**psmd8 (26S proteasome non-ATPase regulatory subunit 8), Danio rerio**

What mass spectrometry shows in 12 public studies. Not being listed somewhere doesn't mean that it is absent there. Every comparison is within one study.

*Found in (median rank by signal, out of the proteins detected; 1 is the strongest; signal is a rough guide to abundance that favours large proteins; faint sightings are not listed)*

PAC2 cells: no. 300 of 6400 (1 study)
sperm: no. 540 of 4700 (1 study)
liver: no. 740 of 5200 (1 study)
larva: no. 410 of 1300 (1 study)
endothelial cells: no. 520 of 2000 (1 study)
ventricle: no. 860 of 5000 (1 study)
atrium: no. 980 of 5300 (1 study)
embryo: no. 680 of 1500 (3 studies, 250 to 780)
larval trunk: no. 1400 of 5700 (1 study)
testis: no. 670 of 1100 (1 study)
eye: no. 1300 of 2700 (1 study)